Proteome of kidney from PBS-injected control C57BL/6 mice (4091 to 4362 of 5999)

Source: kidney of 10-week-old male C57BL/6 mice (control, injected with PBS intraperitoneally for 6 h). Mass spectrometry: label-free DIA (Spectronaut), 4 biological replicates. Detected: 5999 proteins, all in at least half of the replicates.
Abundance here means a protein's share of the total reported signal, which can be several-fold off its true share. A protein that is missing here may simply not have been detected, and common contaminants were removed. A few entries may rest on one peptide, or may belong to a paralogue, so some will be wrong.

- Ascc1 (Activating signal cointegrator 1 complex subunit 1)	8 ppm
- Scfd2 (Sec1 family domain-containing protein 2)	8 ppm
- Afmid (Kynurenine formamidase)	8 ppm
- Dusp3 (Dual specificity protein phosphatase 3)	8 ppm
- Dcun1d1 (DCN1-like protein 1)	8 ppm
- Thnsl1 (Threonine synthase-like 1)	8 ppm
- Prrc2a (Protein PRRC2A)	8 ppm
- Inpp5a (Inositol polyphosphate-5-phosphatase A)	8 ppm
- Usp8 (Ubiquitin carboxyl-terminal hydrolase 8)	8 ppm
- Rrm1 (Ribonucleoside-diphosphate reductase large subunit)	8 ppm
- Pdlim4 (PDZ and LIM domain protein 4)	8 ppm
- Zer1 (Protein zer-1 homolog)	7.9 ppm
- Fam107a (Actin-associated protein FAM107A)	7.9 ppm
- Srcin1 (SRC kinase signaling inhibitor 1)	7.9 ppm
- Nans (N-acetylneuraminate-9-phosphate synthase)	7.9 ppm
- Tsg101 (Tumor susceptibility gene 101 protein)	7.9 ppm
- Ablim2 (Actin-binding LIM protein 2)	7.9 ppm
- Tfip11 (Tuftelin-interacting protein 11)	7.9 ppm
- C8a (Complement component C8 alpha chain)	7.9 ppm
- Uchl3 (Ubiquitin carboxyl-terminal hydrolase isozyme L3)	7.9 ppm
- Kpna4 (Importin subunit alpha-3)	7.9 ppm
- Pip4k2b (Phosphatidylinositol 5-phosphate 4-kinase type-2 beta)	7.9 ppm
- Bnip1 (Vesicle transport protein SEC20)	7.9 ppm
- Qrsl1 (Glutamyl-tRNA(Gln) amidotransferase subunit A, mitochondrial)	7.9 ppm
- Stim2 (Stromal interaction molecule 2)	7.9 ppm
- Denr (Density-regulated protein)	7.9 ppm
- Rbm4/Rbm4b (RNA-binding protein 4)	7.8 ppm
- Mrps16 (Small ribosomal subunit protein bS16m)	7.8 ppm
- Slc25a51 (Mitochondrial nicotinamide adenine dinucleotide transporter SLC25A51)	7.8 ppm
- Daam2 (Disheveled-associated activator of morphogenesis 2)	7.8 ppm
- Prkag2 (5'-AMP-activated protein kinase subunit gamma-2)	7.8 ppm
- Adamtsl4 (ADAMTS-like protein 4)	7.8 ppm
- Parn (Poly(A)-specific ribonuclease PARN)	7.8 ppm
- C2cd2 (C2 domain-containing protein 2)	7.8 ppm
- Pde8a (High affinity cAMP-specific and IBMX-insensitive 3',5'-cyclic phosphodiesterase 8A)	7.8 ppm
- Ppp3r1 (Calcineurin subunit B type 1)	7.8 ppm
- Atp9a (Probable phospholipid-transporting ATPase IIA)	7.8 ppm
- Lcat (Phosphatidylcholine-sterol acyltransferase)	7.8 ppm
- Eif2d (Eukaryotic translation initiation factor 2D)	7.8 ppm
- Mvd (Diphosphomevalonate decarboxylase)	7.7 ppm
- B2m (Beta-2-microglobulin)	7.7 ppm
- Wipf2 (WAS/WASL-interacting protein family member 2)	7.7 ppm
- Ndufs5 (NADH dehydrogenase [ubiquinone] iron-sulfur protein 5)	7.7 ppm
- Rnf14 (E3 ubiquitin-protein ligase RNF14)	7.7 ppm
- Sra1 (Steroid receptor RNA activator 1)	7.7 ppm
- Map1s (Microtubule-associated protein 1S)	7.7 ppm
- Igfals (Insulin-like growth factor-binding protein complex acid labile subunit)	7.7 ppm
- Ormdl1 (ORM1-like protein 1)	7.7 ppm
- Fibp (Acidic fibroblast growth factor intracellular-binding protein)	7.7 ppm
- Tmem165 (Putative divalent cation/proton antiporter TMEM165)	7.7 ppm
- Lmtk2 (Serine/threonine-protein kinase LMTK2)	7.7 ppm
- Syap1 (Synapse-associated protein 1)	7.7 ppm
- Supt4h1a/Supt4h1b (Transcription elongation factor SPT4-A)	7.7 ppm
- Mtmr9 (Myotubularin-related protein 9)	7.7 ppm
- Slc5a6 (Sodium-dependent multivitamin transporter)	7.6 ppm
- Sbf1 (Myotubularin-related protein 5)	7.6 ppm
- Srpk2 (SRSF protein kinase 2)	7.6 ppm
- Tbce (Tubulin-specific chaperone E)	7.6 ppm
- Utp15 (U3 small nucleolar RNA-associated protein 15 homolog)	7.6 ppm
- Gipc1 (PDZ domain-containing protein GIPC1)	7.6 ppm
- Siae (Sialate O-acetylesterase)	7.6 ppm
- Slc7a7 (Y+L amino acid transporter 1)	7.6 ppm
- Trim3 (Tripartite motif-containing protein 3)	7.6 ppm
- Entpd2 (Ectonucleoside triphosphate diphosphohydrolase 2)	7.6 ppm
- P01629 (Ig kappa chain V-II region 2S1.3)	7.6 ppm
- Coro2b (Coronin-2B)	7.6 ppm
- Sergef (Secretion-regulating guanine nucleotide exchange factor)	7.6 ppm
- Bloc1s6 (Biogenesis of lysosome-related organelles complex 1 subunit 6)	7.6 ppm
- Vma22 (Vacuolar ATPase assembly protein VMA22)	7.6 ppm
- Mark3 (MAP/microtubule affinity-regulating kinase 3)	7.6 ppm
- Synpo2 (Synaptopodin-2)	7.5 ppm
- Wdr45 (WD repeat domain phosphoinositide-interacting protein 4)	7.5 ppm
- Cog3 (Conserved oligomeric Golgi complex subunit 3)	7.5 ppm
- Nlrp12 (NACHT, LRR and PYD domains-containing protein 12)	7.5 ppm
- Amfr (E3 ubiquitin-protein ligase AMFR)	7.5 ppm
- Masp2 (Mannan-binding lectin serine protease 2)	7.5 ppm
- P04945 (Ig kappa chain V-VI region NQ2-6.1)	7.5 ppm
- Mrpl3 (Large ribosomal subunit protein uL3m)	7.5 ppm
- Arhgdib (Rho GDP-dissociation inhibitor 2)	7.5 ppm
- Bcl2 (Apoptosis regulator Bcl-2)	7.5 ppm
- Clec14a (C-type lectin domain family 14 member A)	7.5 ppm
- Pex16 (Peroxisomal membrane protein PEX16)	7.5 ppm
- Sbno1 (Protein strawberry notch homolog 1)	7.5 ppm
- Carmil2 (Capping protein, Arp2/3 and myosin-I linker protein 2)	7.5 ppm
- Reep3 (Receptor expression-enhancing protein 3)	7.5 ppm
- Epn3 (Epsin-3)	7.5 ppm
- Fcgrt (IgG receptor FcRn large subunit p51)	7.5 ppm
- Micu3 (Calcium uptake protein 3, mitochondrial)	7.5 ppm
- Ube2h (Ubiquitin-conjugating enzyme E2 H)	7.5 ppm
- Emc8 (ER membrane protein complex subunit 8)	7.4 ppm
- Pla2g4a (Cytosolic phospholipase A2)	7.4 ppm
- Mief1 (Mitochondrial dynamics protein MID51)	7.4 ppm
- Prpf38a (Pre-mRNA-splicing factor 38A)	7.4 ppm
- Apoc4 (Apolipoprotein C-IV)	7.4 ppm
- Pir (Pirin)	7.4 ppm
- Dhx36 (ATP-dependent DNA/RNA helicase DHX36)	7.4 ppm
- Upb1 (Beta-ureidopropionase)	7.4 ppm
- Thoc3 (THO complex subunit 3)	7.4 ppm
- Trappc10 (Trafficking protein particle complex subunit 10)	7.4 ppm
- Plekhf2 (Pleckstrin homology domain-containing family F member 2)	7.4 ppm
- Ckm (Creatine kinase M-type)	7.4 ppm
- Ankrd28 (Serine/threonine-protein phosphatase 6 regulatory ankyrin repeat subunit A)	7.4 ppm
- Slc6a6 (Sodium- and chloride-dependent taurine transporter)	7.4 ppm
- Crppa (D-ribitol-5-phosphate cytidylyltransferase)	7.3 ppm
- Ascc2 (Activating signal cointegrator 1 complex subunit 2)	7.3 ppm
- Naxe (NAD(P)H-hydrate epimerase)	7.3 ppm
- Ngef (Ephexin-1)	7.3 ppm
- P01638 (Ig kappa chain V-V region L6)	7.3 ppm
- Usp6nl (USP6 N-terminal-like protein)	7.3 ppm
- Cdh11 (Cadherin-11)	7.3 ppm
- Ccdc43 (Coiled-coil domain-containing protein 43)	7.3 ppm
- Arid1b (AT-rich interactive domain-containing protein 1B)	7.3 ppm
- Baz1b (Tyrosine-protein kinase BAZ1B)	7.3 ppm
- Creld2 (Protein disulfide isomerase Creld2)	7.3 ppm
- Igfbp5 (Insulin-like growth factor-binding protein 5)	7.3 ppm
- Ptcd2 (Pentatricopeptide repeat-containing protein 2, mitochondrial)	7.3 ppm
- Ppp1r18 (Phostensin)	7.3 ppm
- Vps16 (Vacuolar protein sorting-associated protein 16 homolog)	7.3 ppm
- Fscn2 (Fascin-2)	7.3 ppm
- Apbb2 (Amyloid beta precursor protein binding family B member 2)	7.3 ppm
- Arih2 (E3 ubiquitin-protein ligase ARIH2)	7.2 ppm
- Cdk18 (Cyclin-dependent kinase 18)	7.2 ppm
- Slc1a4 (Neutral amino acid transporter A)	7.2 ppm
- Shfl (Shiftless antiviral inhibitor of ribosomal frameshifting protein homolog)	7.2 ppm
- Gsdmd (Gasdermin-D)	7.2 ppm
- Pgm5 (Phosphoglucomutase-like protein 5)	7.2 ppm
- Rpap3 (RNA polymerase II-associated protein 3)	7.2 ppm
- Rictor (Rapamycin-insensitive companion of mTOR)	7.2 ppm
- Abhd17c (Alpha/beta hydrolase domain-containing protein 17C)	7.2 ppm
- Gamt (Guanidinoacetate N-methyltransferase)	7.2 ppm
- Dock6 (Dedicator of cytokinesis protein 6)	7.2 ppm
- Gsdme (Gasdermin-E)	7.2 ppm
- Dpf2 (Zinc finger protein ubi-d4)	7.2 ppm
- Nudt7 (Peroxisomal coenzyme A diphosphatase NUDT7)	7.2 ppm
- Cdc123 (Translation initiation factor eIF2 assembly protein)	7.2 ppm
- Ddx39a (ATP-dependent RNA helicase DDX39A)	7.2 ppm
- Plxnb1 (Plexin-B1)	7.1 ppm
- Pithd1 (PITH domain-containing protein 1)	7.1 ppm
- Inppl1 (Phosphatidylinositol 3,4,5-trisphosphate 5-phosphatase 2)	7.1 ppm
- Thoc6 (THO complex subunit 6 homolog)	7.1 ppm
- Abhd4 ((Lyso)-N-acylphosphatidylethanolamine lipase)	7.1 ppm
- Oga (Protein O-GlcNAcase)	7.1 ppm
- Rab3il1 (Guanine nucleotide exchange factor for Rab-3A)	7.1 ppm
- Uevld (Ubiquitin-conjugating enzyme E2 variant 3)	7.1 ppm
- Ostf1 (Osteoclast-stimulating factor 1)	7.1 ppm
- Ergic2 (Endoplasmic reticulum-Golgi intermediate compartment protein 2)	7.1 ppm
- Pigr (Polymeric immunoglobulin receptor)	7.1 ppm
- P01636 (Ig kappa chain V-V region MOPC 149)	7.1 ppm
- Smpd2 (Sphingomyelin phosphodiesterase 2)	7.1 ppm
- Ap3s1 (AP-3 complex subunit sigma-1)	7.1 ppm
- Vps26b (Vacuolar protein sorting-associated protein 26B)	7.1 ppm
- Ogfr (Opioid growth factor receptor)	7.1 ppm
- Mcee (Methylmalonyl-CoA epimerase, mitochondrial)	7.1 ppm
- Ece1 (Endothelin-converting enzyme 1)	7.1 ppm
- Bltp3b (Bridge-like lipid transfer protein family member 3B)	7.1 ppm
- Pus10 (tRNA pseudouridine synthase Pus10)	7.1 ppm
- Iap (IgE-binding protein)	7.1 ppm
- Scoc (Short coiled-coil protein)	7.1 ppm
- Stk38l (Serine/threonine-protein kinase 38-like)	7.1 ppm
- Bloc1s1 (Biogenesis of lysosome-related organelles complex 1 subunit 1)	7.1 ppm
- Tspan14 (Tetraspanin-14)	7.1 ppm
- Ewsr1 (RNA-binding protein EWS)	7.1 ppm
- Asns (Asparagine synthetase [glutamine-hydrolyzing])	7 ppm
- Ifih1 (Interferon-induced helicase C domain-containing protein 1)	7 ppm
- Xpc (DNA repair protein complementing XP-C cells homolog)	7 ppm
- Calcoco1 (Calcium-binding and coiled-coil domain-containing protein 1)	7 ppm
- Stag2 (Cohesin subunit SA-2)	7 ppm
- Cdkn2aip (CDKN2A-interacting protein)	7 ppm
- Extl2 (Exostosin-like 2)	7 ppm
- Ltn1 (E3 ubiquitin-protein ligase listerin)	7 ppm
- Vps37c (Vacuolar protein sorting-associated protein 37C)	7 ppm
- Phldb1 (Pleckstrin homology-like domain family B member 1)	7 ppm
- Lrrc8a (Volume-regulated anion channel subunit LRRC8A)	7 ppm
- Naa20 (N-alpha-acetyltransferase 20)	7 ppm
- Polr1c (DNA-directed RNA polymerases I and III subunit RPAC1)	7 ppm
- Arhgef2 (Rho guanine nucleotide exchange factor 2)	7 ppm
- Pxmp4 (Peroxisomal membrane protein 4)	7 ppm
- Ptprj (Receptor-type tyrosine-protein phosphatase eta)	7 ppm
- Rpl7l1 (Large ribosomal subunit protein uL30-like 1)	7 ppm
- Get4 (Golgi to ER traffic protein 4 homolog)	7 ppm
- Fam50a (Protein FAM50A)	7 ppm
- Prkaca (cAMP-dependent protein kinase catalytic subunit alpha)	7 ppm
- Shank2 (SH3 and multiple ankyrin repeat domains protein 2)	6.9 ppm
- Xpo4 (Exportin-4)	6.9 ppm
- Atxn2l (Ataxin-2-like protein)	6.9 ppm
- Mocs1 (Molybdenum cofactor biosynthesis protein 1)	6.9 ppm
- Rab13 (Ras-related protein Rab-13)	6.9 ppm
- B3GNT2 (N-acetyllactosaminide beta-1,3-N-acetylglucosaminyltransferase 2)	6.9 ppm
- Casp7 (Caspase-7)	6.9 ppm
- Polr3f (DNA-directed RNA polymerase III subunit RPC6)	6.9 ppm
- Nup188 (Nucleoporin NUP188)	6.9 ppm
- Ildr1 (Immunoglobulin-like domain-containing receptor 1)	6.9 ppm
- Trim47 (E3 ubiquitin-protein ligase TRIM47)	6.9 ppm
- Dnajb1 (DnaJ homolog subfamily B member 1)	6.9 ppm
- Tbc1d4 (TBC1 domain family member 4)	6.9 ppm
- Retnlg (Resistin-like gamma)	6.9 ppm
- Prpf38b (Pre-mRNA-splicing factor 38B)	6.9 ppm
- Abca9 (ATP-binding cassette sub-family A member 9)	6.9 ppm
- Fxyd1 (Phospholemman)	6.9 ppm
- Mrpl32 (Large ribosomal subunit protein bL32m)	6.9 ppm
- Smchd1 (Structural maintenance of chromosomes flexible hinge domain-containing protein 1)	6.9 ppm
- Tcaf2 (TRPM8 channel-associated factor 2)	6.9 ppm
- Eif4e3 (Eukaryotic translation initiation factor 4E type 3)	6.9 ppm
- Fbxo4 (F-box only protein 4)	6.8 ppm
- Sco2 (Protein SCO2 homolog, mitochondrial)	6.8 ppm
- Asmt (Acetylserotonin O-methyltransferase)	6.8 ppm
- Slc7a5 (Large neutral amino acids transporter small subunit 1)	6.8 ppm
- Ghdc (GH3 domain-containing protein)	6.8 ppm
- Meis2/Meis1 (Homeobox protein Meis2)	6.8 ppm
- Mrpl20 (Large ribosomal subunit protein bL20m)	6.8 ppm
- Gcc2 (GRIP and coiled-coil domain-containing protein 2)	6.8 ppm
- Zfr (Zinc finger RNA-binding protein)	6.8 ppm
- Slco3a1 (Solute carrier organic anion transporter family member 3A1)	6.8 ppm
- Tap1 (Antigen peptide transporter 1)	6.8 ppm
- Gsdmc2/Gsdmc3 (Gasdermin-C2)	6.8 ppm
- Mras (Ras-related protein M-Ras)	6.8 ppm
- Tmem168 (Transmembrane protein 168)	6.8 ppm
- Acp2 (Lysosomal acid phosphatase)	6.8 ppm
- Pex26 (Peroxisome assembly protein 26)	6.8 ppm
- Hspa13 (Heat shock 70 kDa protein 13)	6.8 ppm
- Cdc40 (Pre-mRNA-processing factor 17)	6.8 ppm
- Kif1a (Kinesin-like protein KIF1A)	6.7 ppm
- Wbp11 (WW domain-binding protein 11)	6.7 ppm
- Bloc1s3 (Biogenesis of lysosome-related organelles complex 1 subunit 3)	6.7 ppm
- Gne (Bifunctional UDP-N-acetylglucosamine 2-epimerase/N-acetylmannosamine kinase)	6.7 ppm
- Gpc1 (Glypican-1)	6.7 ppm
- Slc25a30 (Kidney mitochondrial carrier protein 1)	6.7 ppm
- Zfand6 (AN1-type zinc finger protein 6)	6.7 ppm
- Fam107b (Protein FAM107B)	6.7 ppm
- Ctc1 (CST complex subunit CTC1)	6.7 ppm
- Rfc4 (Replication factor C subunit 4)	6.7 ppm
- Vps33b (Vacuolar protein sorting-associated protein 33B)	6.7 ppm
- Supt6h (Transcription elongation factor SPT6)	6.7 ppm
- Aldh1b1 (Aldehyde dehydrogenase X, mitochondrial)	6.7 ppm
- Cbl (E3 ubiquitin-protein ligase CBL)	6.7 ppm
- Mgat1 (Alpha-1,3-mannosyl-glycoprotein 2-beta-N-acetylglucosaminyltransferase)	6.7 ppm
- Wdr18 (WD repeat-containing protein 18)	6.7 ppm
- Q3U595 (Synaptic plasticity regulator PANTS)	6.6 ppm
- Lgals3bp (Galectin-3-binding protein)	6.6 ppm
- Itga7 (Integrin alpha-7)	6.6 ppm
- Pofut1 (GDP-fucose protein O-fucosyltransferase 1)	6.6 ppm
- Pdlim3 (PDZ and LIM domain protein 3)	6.6 ppm
- H2-K1 (H-2 class I histocompatibility antigen, K-B alpha chain)	6.6 ppm
- Celsr2 (Cadherin EGF LAG seven-pass G-type receptor 2)	6.6 ppm
- Far1 (Fatty acyl-CoA reductase 1)	6.6 ppm
- Bmp2k (BMP-2-inducible protein kinase)	6.6 ppm
- Phkb (Phosphorylase b kinase regulatory subunit beta)	6.6 ppm
- Mrs2 (Magnesium transporter MRS2 homolog, mitochondrial)	6.6 ppm
- Chuk (Inhibitor of nuclear factor kappa-B kinase subunit alpha)	6.6 ppm
- Dock5 (Dedicator of cytokinesis protein 5)	6.6 ppm
- Zng1 (Zinc-regulated GTPase metalloprotein activator 1)	6.6 ppm
- Nelfcd (Negative elongation factor D)	6.6 ppm
- Podn (Podocan)	6.6 ppm
- Spg21 (Maspardin)	6.6 ppm
- Ilvbl (2-hydroxyacyl-CoA lyase 2)	6.5 ppm
- Luc7l3 (Luc7-like protein 3)	6.5 ppm
- Parg (Poly(ADP-ribose) glycohydrolase)	6.5 ppm
- Cog1 (Conserved oligomeric Golgi complex subunit 1)	6.5 ppm
- Aebp1 (Adipocyte enhancer-binding protein 1)	6.5 ppm
- Alg11 (GDP-Man:Man(3)GlcNAc(2)-PP-Dol alpha-1,2-mannosyltransferase)	6.5 ppm
- Smyd5 (Protein-lysine N-trimethyltransferase SMYD5)	6.5 ppm
- Ppp1r37 (Protein phosphatase 1 regulatory subunit 37)	6.5 ppm
- Psmd10 (26S proteasome non-ATPase regulatory subunit 10)	6.5 ppm
- Rrp12 (RRP12-like protein)	6.5 ppm
- Agmat (Guanidino acid hydrolase, mitochondrial)	6.5 ppm
- Paqr9 (Membrane progesterone receptor epsilon)	6.5 ppm
- Dpep2 (Dipeptidase 2)	6.5 ppm
- Lrrc7 (Leucine-rich repeat-containing protein 7)	6.5 ppm
- Nub1 (NEDD8 ultimate buster 1)	6.5 ppm
- Rcl1 (RNA 3'-terminal phosphate cyclase-like protein)	6.5 ppm
- Ephb4 (Ephrin type-B receptor 4)	6.5 ppm
- Akr1b8 (Aldose reductase-related protein 2)	6.5 ppm